## Pseudomonas putida colR – DNA-binding response regulator [Q88PE9]

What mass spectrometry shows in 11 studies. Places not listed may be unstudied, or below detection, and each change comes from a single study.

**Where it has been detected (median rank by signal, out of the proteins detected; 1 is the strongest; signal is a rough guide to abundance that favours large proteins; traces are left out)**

* cultured cells [no. 1200 of 2100 (11 studies, middle half 1100 to 1400)]

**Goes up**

* Pseudomonas putida KT2440 carrying an empty vector; 1 g/L isoprenol vs no isoprenol: quantified only in 1 g/L isoprenol (n=4)
* Pseudomonas putida KT2440 engineered strain 2595; 48 h vs 8 h in deepwell plates: 2.6-fold (n=3)